# PE O-18:2_20:5

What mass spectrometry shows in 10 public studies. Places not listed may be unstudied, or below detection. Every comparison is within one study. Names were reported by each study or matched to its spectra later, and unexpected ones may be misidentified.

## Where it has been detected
  blood plasma (Homo sapiens)	2 studies
  skeletal muscle (Danio rerio)	1 study
  HEK293 cells (Homo sapiens)	1 study
  K562 cells (Homo sapiens)	1 study
  tongue (Homo sapiens)	1 study
  HCT116 spheroids (Homo sapiens)	1 study
  HT-29 spheroids (Homo sapiens)	1 study
  MCF10A cells (Homo sapiens)	1 study
  C2C12 cells (Mus musculus)	1 study
  brown adipose tissue (Mus musculus)	1 study
  ear skin (Mus musculus)	1 study
  kidney (Mus musculus)	1 study
  liver (Mus musculus)	1 study
  white adipose tissue (Mus musculus)	1 study
  lung (Mus musculus)	1 study
  lung (Mus musculus with Mycobacterium tuberculosis)	1 study
  optic chiasm (Xenopus laevis)	1 study
  optic tectum (Xenopus laevis)	1 study

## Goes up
  1000 nM methotrexate (24 h) vs vehicle, in human K562 cells: 1.6-fold (n=10)
  Fads2 knockout vs wild type, in liver of 8-10 week old male C57BL/6J mice: 1.6-fold (n=3)

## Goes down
  omega-6/omega-3 ratio 10:1 vs 1:1 supplementation, in wild-type cells, in human MCF-10A mammary epithelial cells: 6.3-fold (n=5)
  omega-6/omega-3 ratio 10:1 vs 1:1 supplementation, in PIK3CA H1047R/+ cells, in human MCF-10A mammary epithelial cells: 300000-fold (n=5)